**DUF4378 domain protein (ZEAMMB73_Zm00001d008993), Zea mays**

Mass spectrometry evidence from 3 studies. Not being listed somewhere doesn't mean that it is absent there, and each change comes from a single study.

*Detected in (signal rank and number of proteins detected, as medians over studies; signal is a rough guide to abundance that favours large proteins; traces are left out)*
• leaf; no. 390 of 1700 (1 study)
• root; no. 1100 of 3700 (2 studies, 920 to 1200)

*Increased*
• roots of greenhouse-grown maize plants inoculated with Andropogon virginicus soil rhizobiota | live vs autoclaved Andropogon inoculum, both under drought | 1.8× (n=3)
• roots of greenhouse-grown maize plants inoculated with Andropogon virginicus soil rhizobiota | live vs autoclaved Andropogon inoculum, both under ambient moisture | 1.6× (n=3)